**Glycine max SOD1 Superoxide dismutase [Cu-Zn] [Q7M1R5]**

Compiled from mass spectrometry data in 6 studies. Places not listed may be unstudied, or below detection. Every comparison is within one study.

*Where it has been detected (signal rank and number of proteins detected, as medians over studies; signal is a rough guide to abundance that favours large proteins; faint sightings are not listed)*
* seed [#130 of 3500 (1 study)]
* tempeh (microbial community with Glycine max) [#77 of 1100 (1 study)]
* soy milk [#81 of 160 (1 study)]
* tofu [#480 of 1300 (1 study)]
* leaf (Glycine max with Tetranychus urticae) [#420 of 840 (1 study)]
* alternative protein food [#2400 of 4300 (1 study)]

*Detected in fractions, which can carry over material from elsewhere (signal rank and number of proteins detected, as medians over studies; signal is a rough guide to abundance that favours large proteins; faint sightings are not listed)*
* root nodule, mitochondria [#63 of 2600 (1 study)]